# cmk, Cytidylate kinase in Bacteroides thetaiotaomicron [Q8A626]

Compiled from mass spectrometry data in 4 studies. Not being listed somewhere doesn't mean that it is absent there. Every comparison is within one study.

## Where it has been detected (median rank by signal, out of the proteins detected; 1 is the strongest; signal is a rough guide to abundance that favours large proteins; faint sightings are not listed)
cultured cells (Bacteroides thetaiotaomicron with Agathobacter rectalis) [rank 310 of 2000 (1 study)]
cultured cells [rank 450 of 1900 (4 studies, 330 to 690)]

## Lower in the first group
mucin vs glucose as sole carbon source, in Bacteroides thetaiotaomicron VPI-5482 cultures in minimal medium: 2x (n=3)
soy protein vs glucose as sole carbon source, in Bacteroides thetaiotaomicron VPI-5482 cultures in minimal medium: 1.8x (n=3)